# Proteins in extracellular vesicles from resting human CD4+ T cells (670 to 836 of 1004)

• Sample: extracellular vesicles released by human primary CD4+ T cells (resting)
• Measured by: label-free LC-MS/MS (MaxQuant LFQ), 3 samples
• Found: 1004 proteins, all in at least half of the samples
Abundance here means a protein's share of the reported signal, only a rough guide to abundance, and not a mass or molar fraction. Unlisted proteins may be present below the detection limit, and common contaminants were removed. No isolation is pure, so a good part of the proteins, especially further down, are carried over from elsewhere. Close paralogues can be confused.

| Symbol | Description | Share (ppm) | Found in | Known location |
| --- | --- | --- | --- | --- |
| LTA4H | Leukotriene A-4 hydrolase | 95 | 3/3 | cytoplasm |
| PSMB9 | Proteasome subunit beta type-9 | 95 | 2/3 | cytoplasm and nucleus |
| HMGB1/HMGB1P1 | High mobility group protein B1 | 95 | 2/3 | nucleus and chromosome |
| NANS | N-acetylneuraminate-9-phosphate synthase | 95 | 3/3 |  |
| ARF4 | ADP-ribosylation factor 4 | 94 | 3/3 | Golgi and membrane |
| DDX6 | Probable ATP-dependent RNA helicase DDX6 | 94 | 2/3 | cytoplasm and p-body |
| QARS1 | Glutamine--tRNA ligase | 93 | 3/3 | cytoplasm and cytosol |
| CD8A | T-cell surface glycoprotein CD8 alpha chain | 92 | 3/3 | cell membrane and secreted |
| CD69 | Early activation antigen CD69 | 91 | 2/3 | cell membrane |
| MYO1C | Unconventional myosin-Ic | 91 | 3/3 | cytoplasm and nucleus |
| CLC | Galectin-10 | 90 | 3/3 | cytoplasm and cytosol |
| PRKAR1A | cAMP-dependent protein kinase type I-alpha regulatory subunit | 90 | 3/3 | cell membrane |
| APEH | Acylamino-acid-releasing enzyme | 89 | 2/3 | cytoplasm |
| EIF3M | Eukaryotic translation initiation factor 3 subunit M | 89 | 3/3 | cytoplasm |
| AKR7A2 | Aflatoxin B1 aldehyde reductase member 2 | 89 | 3/3 | mitochondrion and Golgi |
| PPP6C | Serine/threonine-protein phosphatase 6 catalytic subunit | 89 | 3/3 | mitochondrion and cytoplasm |
| TBC1D10C | Carabin | 89 | 3/3 |  |
| GPR171 | G-protein coupled receptor 171 | 89 | 3/3 | cell membrane |
| H2AZ2/H2AZ1 | Histone H2A.V | 88 | 2/3 | nucleus and chromosome |
| TARS1 | Threonine--tRNA ligase 1, cytoplasmic | 88 | 3/3 | cytoplasm |
| APEX1 | DNA repair nuclease/redox regulator APEX1 | 88 | 3/3 | nucleus and nucleolus |
| NDRG1 | Protein NDRG1 | 87 | 3/3 | cytoplasm and cytosol |
| WDR82 | WD repeat-containing protein 82 | 87 | 3/3 | nucleus and chromosome |
| PSMD12 | 26S proteasome non-ATPase regulatory subunit 12 | 87 | 3/3 |  |
| ISG20 | Interferon-stimulated gene 20 kDa protein | 87 | 3/3 | nucleus and nucleolus |
| UBA2 | SUMO-activating enzyme subunit 2 | 87 | 3/3 | cytoplasm and nucleus |
| STX7 | Syntaxin-7 | 85 | 3/3 | early endosome membrane |
| RAB27A | Ras-related protein Rab-27A | 85 | 3/3 | membrane and melanosome |
| ALDH9A1 | 4-trimethylaminobutyraldehyde dehydrogenase | 85 | 2/3 | cytoplasm and cytosol |
| PSMC3 | 26S proteasome regulatory subunit 6A | 84 | 2/3 | cytoplasm and nucleus |
| ADH5 | Alcohol dehydrogenase class-3 | 84 | 3/3 | cytoplasm |
| DDX21 | Nucleolar RNA helicase 2 | 84 | 3/3 | nucleus and nucleolus |
| PSMB10 | Proteasome subunit beta type-10 | 82 | 2/3 | cytoplasm and nucleus |
| HNRNPD | Heterogeneous nuclear ribonucleoprotein D0 | 82 | 2/3 | nucleus and cytoplasm |
| GLOD4 | Glyoxalase domain-containing protein 4 | 82 | 3/3 | mitochondrion |
| DSTN | Destrin | 82 | 3/3 |  |
| P4HB | Protein disulfide-isomerase | 81 | 3/3 | endoplasmic reticulum and melanosome |
| SLC29A1 | Equilibrative nucleoside transporter 1 | 81 | 3/3 | basolateral cell membrane and apical cell membrane |
| PRDX5 | Peroxiredoxin-5, mitochondrial | 81 | 3/3 | mitochondrion and cytoplasm |
| RPL37A | Large ribosomal subunit protein eL43 | 81 | 3/3 | cytoplasm |
| PPP3R1 | Calcineurin subunit B type 1 | 80 | 2/3 | cytoplasm and cytosol |
| GRK6 | G protein-coupled receptor kinase 6 | 80 | 3/3 | membrane |
| CSNK2A1/CSNK2A3 | Casein kinase II subunit alpha | 78 | 3/3 | nucleus |
| TNFAIP8 | Tumor necrosis factor alpha-induced protein 8 | 78 | 2/3 | cytoplasm |
| RAB5B | Ras-related protein Rab-5B | 77 | 3/3 | cell membrane and early endosome membrane |
| AP2A1 | AP-2 complex subunit alpha-1 | 77 | 3/3 | cell membrane and membrane |
| TCL1A | T-cell leukemia/lymphoma protein 1A | 77 | 3/3 | cytoplasm and nucleus |
| OXSR1 | Serine/threonine-protein kinase OSR1 | 77 | 3/3 | cytoplasm |
| OAS3 | 2'-5'-oligoadenylate synthase 3 | 76 | 3/3 | cytoplasm and nucleus |
| PRF1 | Perforin-1 | 76 | 3/3 | cytolytic granule and secreted |
| RANGAP1 | Ran GTPase-activating protein 1 | 75 | 3/3 | cytoplasm and nucleus |
| PFAS | Phosphoribosylformylglycinamidine synthase | 75 | 3/3 | cytoplasm |
| PPP1R16B | Protein phosphatase 1 regulatory inhibitor subunit 16B | 74 | 3/3 | cell membrane and nucleus |
| CTSC | Dipeptidyl peptidase 1 | 74 | 3/3 | lysosome |
| RECQL | ATP-dependent DNA helicase Q1 | 74 | 3/3 | nucleus |
| FYB1 | FYN-binding protein 1 | 74 | 3/3 | cytoplasm and nucleus |
| SRSF2 | Serine/arginine-rich splicing factor 2 | 74 | 2/3 | nucleus and nucleoplasm |
| CLIC3 | Chloride intracellular channel protein 3 | 73 | 2/3 | nucleus and membrane |
| SHMT2 | Serine hydroxymethyltransferase, mitochondrial | 73 | 3/3 | mitochondrion and cytoplasm |
| EIF6 | Eukaryotic translation initiation factor 6 | 73 | 3/3 | cytoplasm and nucleus |
| GMPS | GMP synthase [glutamine-hydrolyzing] | 73 | 3/3 | cytoplasm and cytosol |
| NPTN | Neuroplastin | 72 | 3/3 | cell membrane and postsynaptic density |
| TMOD3 | Tropomodulin-3 | 72 | 3/3 | cytoplasm and cytoskeleton |
| USP5 | Ubiquitin carboxyl-terminal hydrolase 5 | 72 | 3/3 | cytoplasm and stress granule |
| SUPT16H | FACT complex subunit SPT16 | 71 | 3/3 | nucleus and chromosome |
| DOK2 | Docking protein 2 | 71 | 3/3 |  |
| TNFRSF4 | Tumor necrosis factor receptor superfamily member 4 | 71 | 2/3 | membrane |
| KIAA0040 | Uncharacterized protein KIAA0040 | 70 | 2/3 | membrane |
| RAB22A | Ras-related protein Rab-22A | 70 | 3/3 | endosome membrane and cell membrane |
| TRPV2 | Transient receptor potential cation channel subfamily V member 2 | 70 | 3/3 | cell membrane and cytoplasm |
| GDI1 | Rab GDP dissociation inhibitor alpha | 70 | 2/3 | cytoplasm and Golgi |
| PDCD4 | Programmed cell death protein 4 | 69 | 2/3 | nucleus and cytoplasm |
| XPO7 | Exportin-7 | 69 | 3/3 | cytoplasm and nucleus |
| TAOK3 | Serine/threonine-protein kinase TAO3 | 68 | 3/3 | cytoplasm and cell membrane |
| ATP6V1B2 | V-type proton ATPase subunit B, brain isoform | 68 | 3/3 | apical cell membrane and melanosome |
| PIP4K2A | Phosphatidylinositol 5-phosphate 4-kinase type-2 alpha | 68 | 3/3 | cell membrane and nucleus |
| PRKACB | cAMP-dependent protein kinase catalytic subunit beta | 67 | 3/3 | cytoplasm and cell membrane |
| CA1 | Carbonic anhydrase 1 | 67 | 2/3 | cytoplasm |
| TNIP1 | TNFAIP3-interacting protein 1 | 67 | 3/3 | cytoplasm and nucleus |
| VPS29 | Vacuolar protein sorting-associated protein 29 | 67 | 3/3 | cytoplasm and membrane |
| MAP4K4 | non-specific serine/threonine protein kinase | 67 | 3/3 |  |
| PRKAR2A | cAMP-dependent protein kinase type II-alpha regulatory subunit | 66 | 3/3 | cytoplasm and cell membrane |
| HNRNPF | Heterogeneous nuclear ribonucleoprotein F | 66 | 2/3 | nucleus and nucleoplasm |
| APOBEC3C | DNA dC->dU-editing enzyme APOBEC-3C | 65 | 2/3 | nucleus and cytoplasm |
| ABCF1 | ATP-binding cassette sub-family F member 1 | 65 | 3/3 | cytoplasm and nucleus |
| ITGAX | Integrin alpha-X | 65 | 3/3 | membrane |
| RUVBL2 | RuvB-like 2 | 65 | 2/3 | nucleus and nucleoplasm |
| MTPN | Myotrophin | 63 | 2/3 | cytoplasm and nucleus |
| SFPQ | Splicing factor, proline- and glutamine-rich | 62 | 3/3 | nucleus and cytoplasm |
| HINT1 | Adenosine 5'-monophosphoramidase HINT1 | 62 | 2/3 | cytoplasm and nucleus |
| ETF1 | Eukaryotic peptide chain release factor subunit 1 | 62 | 3/3 | cytoplasm |
| SSB | Lupus La protein | 62 | 3/3 | nucleus |
| SRP68 | Signal recognition particle subunit SRP68 | 61 | 3/3 | cytoplasm and nucleus |
| VAMP2 | Vesicle-associated membrane protein 2 | 61 | 2/3 | cytoplasmic vesicle and secretory vesicle |
| IFIT1 | Antiviral innate immune response effector IFIT1 | 60 | 3/3 | cytoplasm |
| LAMP1 | Lysosome-associated membrane glycoprotein 1 | 60 | 2/3 | lysosome and endosome membrane |
| SKAP1 | Src kinase-associated phosphoprotein 1 | 60 | 3/3 | cytoplasm and nucleus |
| ABI1 | Abl interactor 1 | 59 | 3/3 | cytoplasm and nucleus |
| KHDRBS1 | KH domain-containing, RNA-binding, signal transduction-associated protein 1 | 59 | 2/3 | nucleus and cytoplasm |
| RAB1B | Ras-related protein Rab-1B | 59 | 2/3 | cytoplasm and membrane |
| MTA2 | Metastasis-associated protein MTA2 | 59 | 2/3 | nucleus |
| TPP2 | Tripeptidyl-peptidase 2 | 59 | 2/3 | cytoplasm and nucleus |
| MYADM | Myeloid-associated differentiation marker | 59 | 3/3 | membrane |
| MT1X/MT2A/MT1G/… | Metallothionein-1X | 58 | 2/3 |  |
| STX11 | Syntaxin-11 | 58 | 2/3 | membrane and Golgi |
| DCK | Deoxycytidine kinase | 57 | 2/3 | nucleus |
| VPS37B | Vacuolar protein sorting-associated protein 37B | 57 | 3/3 | late endosome membrane |
| SNX6 | Sorting nexin-6 | 57 | 3/3 | early endosome and early endosome membrane |
| USP14 | Ubiquitin carboxyl-terminal hydrolase 14 | 57 | 3/3 | cytoplasm and cell membrane |
| GART | Trifunctional purine biosynthetic protein adenosine-3 | 57 | 3/3 |  |
| CSNK2B | Casein kinase II subunit beta | 57 | 3/3 | nucleus |
| AK2 | Adenylate kinase 2, mitochondrial | 57 | 3/3 | mitochondrion |
| WAS | Actin nucleation-promoting factor WAS | 57 | 2/3 | cytoplasm and cytoskeleton |
| SLC38A1 | Sodium-coupled neutral amino acid symporter 1 | 56 | 2/3 | cell membrane |
| CDC42SE2 | CDC42 small effector protein 2 | 56 | 3/3 | cytoplasm and cytoskeleton |
| GALM | Galactose mutarotase | 56 | 3/3 | cytoplasm |
| PEF1 | Peflin | 56 | 3/3 | cytoplasm and endoplasmic reticulum |
| MCM6 | DNA replication licensing factor MCM6 | 56 | 3/3 | nucleus and chromosome |
| SRP14 | Signal recognition particle 14 kDa protein | 55 | 2/3 | cytoplasm |
| BLVRB | Flavin reductase (NADPH) | 55 | 3/3 | cytoplasm |
| UBA6 | Ubiquitin-like modifier-activating enzyme 6 | 55 | 3/3 |  |
| RPS6KA3 | Ribosomal protein S6 kinase alpha-3 | 55 | 3/3 | nucleus and cytoplasm |
| XPOT | Exportin-T | 55 | 3/3 | nucleus and cytoplasm |
| ABCC1 | Multidrug resistance-associated protein 1 | 55 | 3/3 | cell membrane and basolateral cell membrane |
| FKBP1A | Peptidyl-prolyl cis-trans isomerase FKBP1A | 55 | 2/3 | cytoplasm and cytosol |
| CANX | Calnexin | 54 | 3/3 | endoplasmic reticulum and mitochondrion |
| DDX1 | ATP-dependent RNA helicase DDX1 | 54 | 3/3 | nucleus and cytoplasm |
| SCAMP2 | Secretory carrier-associated membrane protein 2 | 54 | 2/3 | Golgi and recycling endosome membrane |
| GOLGA7 | Golgin subfamily A member 7 | 54 | 2/3 | Golgi |
| TRIM25 | E3 ubiquitin/ISG15 ligase TRIM25 | 54 | 3/3 | cytoplasm and stress granule |
| SNRPG/SNRPGP15 | Small nuclear ribonucleoprotein G | 54 | 2/3 | cytoplasm and cytosol |
| NIT2 | Omega-amidase NIT2 | 54 | 3/3 | cytoplasm |
| IPO5 | Importin-5 | 54 | 3/3 | cytoplasm and nucleus |
| NACA | Nascent polypeptide-associated complex subunit alpha | 54 | 2/3 | cytoplasm and nucleus |
| TXNIP | Thioredoxin-interacting protein | 53 | 3/3 | cytoplasm and nucleus |
| PSMD8 | 26S proteasome non-ATPase regulatory subunit 8 | 53 | 3/3 |  |
| TPT1 | Translationally-controlled tumor protein | 53 | 2/3 | cytoplasm |
| DGKA | Diacylglycerol kinase alpha | 53 | 3/3 | cytoplasm and cytosol |
| NOP56 | Nucleolar protein 56 | 53 | 2/3 | nucleus and nucleolus |
| ENO2 | Gamma-enolase | 53 | 2/3 | cytoplasm and cell membrane |
| NCF1/NCF1B/NCF1C | Neutrophil cytosol factor 1 | 52 | 2/3 | cytoplasm and cytosol |
| PARP1 | Poly [ADP-ribose] polymerase 1 | 52 | 3/3 | chromosome and nucleus |
| ST13P4/ST13/ST13P5 | Putative protein FAM10A4 | 52 | 2/3 | cytoplasm |
| HNRNPUL1 | Heterogeneous nuclear ribonucleoprotein U-like protein 1 | 52 | 3/3 | nucleus |
| IDH2 | Isocitrate dehydrogenase [NADP], mitochondrial | 52 | 2/3 | mitochondrion |
| FEN1 | Flap endonuclease 1 | 51 | 2/3 | nucleus and nucleolus |
| GP1BB | Platelet glycoprotein Ib beta chain | 51 | 2/3 | membrane |
| TRAF1 | TNF receptor-associated factor 1 | 51 | 2/3 |  |
| HCFC1 | Host cell factor 1 | 51 | 3/3 | cytoplasm and nucleus |
| ACAT2 | Acetyl-CoA acetyltransferase, cytosolic | 51 | 3/3 | cytoplasm and cytosol |
| LGALS9/LGALS9C/LGALS9B | Galectin-9 | 50 | 2/3 | cytoplasm and nucleus |
| U2AF2 | Splicing factor U2AF 65 kDa subunit | 50 | 3/3 | nucleus |
| PPP1CC | Serine/threonine-protein phosphatase PP1-gamma catalytic subunit | 50 | 2/3 | cytoplasm and nucleus |
| GIMAP5 | GTPase IMAP family member 5 | 49 | 2/3 | lysosome and endosome |
| CORO1C | Coronin-1C | 49 | 2/3 | cell membrane and cell projection |
| RSU1 | Ras suppressor protein 1 | 48 | 3/3 |  |
| ADK | Adenosine kinase | 48 | 3/3 | nucleus and cytoplasm |
| CHMP4B | Charged multivesicular body protein 4b | 48 | 2/3 | cytoplasm and cytosol |
| BLVRA | Biliverdin reductase A | 48 | 3/3 | cytoplasm and cytosol |
| RNPEP | Aminopeptidase B | 48 | 2/3 | secreted |
| SERBP1 | SERPINE1 mRNA-binding protein 1 | 47 | 3/3 | cytoplasm and nucleus |
| DNAJC5 | DnaJ homolog subfamily C member 5 | 47 | 2/3 | cytoplasm and cytosol |
| RTN4 | Reticulon-4 | 47 | 2/3 | endoplasmic reticulum and cell membrane |
| SRGAP2/SRGAP2B | SLIT-ROBO Rho GTPase-activating protein 2 | 46 | 2/3 | cell membrane and cell projection |
| MTAP | S-methyl-5'-thioadenosine phosphorylase | 46 | 3/3 | cytoplasm and nucleus |
| KIF23 | Kinesin-like protein KIF23 | 46 | 2/3 | nucleus and cytoplasm |
| LNPEP | Leucyl-cystinyl aminopeptidase | 46 | 3/3 | cell membrane and secreted |